## BT_3934 (Putative phospho-2-dehydro-3-deoxyheptonate aldolase/chorismate mutase) in Bacteroides thetaiotaomicron

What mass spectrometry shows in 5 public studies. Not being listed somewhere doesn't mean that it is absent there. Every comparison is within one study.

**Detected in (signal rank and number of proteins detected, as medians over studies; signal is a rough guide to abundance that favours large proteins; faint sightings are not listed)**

- cultured cells [no. 350 of 1900 (4 studies, 260 to 780)]
- cultured cells (Bacteroides thetaiotaomicron with Agathobacter rectalis) [no. 430 of 2000 (1 study)]

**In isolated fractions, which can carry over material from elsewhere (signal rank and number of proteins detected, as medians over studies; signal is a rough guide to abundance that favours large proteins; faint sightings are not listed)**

- cultured cells, membranes [no. 830 of 3200 (1 study)]

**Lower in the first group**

- Bacteroides thetaiotaomicron VPI-5482 cultures in minimal medium | egg-white protein vs yeast protein as sole carbon source | 1.6x (n=4)